**Glycine max MP2 – Late embryongenesis abundant protein**

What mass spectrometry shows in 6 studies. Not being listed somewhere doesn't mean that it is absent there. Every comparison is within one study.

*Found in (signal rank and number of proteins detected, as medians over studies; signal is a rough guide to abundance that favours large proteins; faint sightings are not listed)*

  seed — no. 32 of 3500 (1 study)
  alternative protein food — no. 91 of 4300 (1 study)
  tempeh (microbial community with Glycine max) — no. 49 of 1100 (1 study)
  soy milk — no. 25 of 160 (1 study)
  tofu — no. 150 of 1300 (1 study)
  radicle — no. 250 of 3100 (1 study)
  root — no. 2600 of 5500 (1 study)

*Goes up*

  radicles of germinating soybean seeds; 50 mM CaCl2 vs water: 1.9× (n=3)
  roots including hypocotyl of 4-day-old soybean seedlings, cultivar Enrei; flooding (2 days) vs non-flooded, in wild type: 1.8× (n=3)